**DHX15 (RNA helicase) in Equus caballus [A0A9L0SH92]**

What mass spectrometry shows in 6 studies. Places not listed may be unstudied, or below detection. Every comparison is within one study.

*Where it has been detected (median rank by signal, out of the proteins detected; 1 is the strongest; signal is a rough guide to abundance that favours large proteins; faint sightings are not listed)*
myofibroblasts: no. 730 of 3200 (1 study)
articular cartilage: no. 710 of 3000 (1 study)
endometrium: no. 840 of 2000 (1 study)
deep digital flexor tendon: no. 1600 of 3900 (1 study)
right ventricle: no. 2000 of 4600 (1 study)
superficial digital flexor tendon: no. 2000 of 4600 (1 study)
common digital extensor tendon: no. 1800 of 3800 (1 study)
left atrium: no. 1900 of 3800 (2 studies, 1800 to 1900)
right atrium: no. 2000 of 3900 (2 studies, 1900 to 2000)
left ventricle: no. 2300 of 4500 (1 study)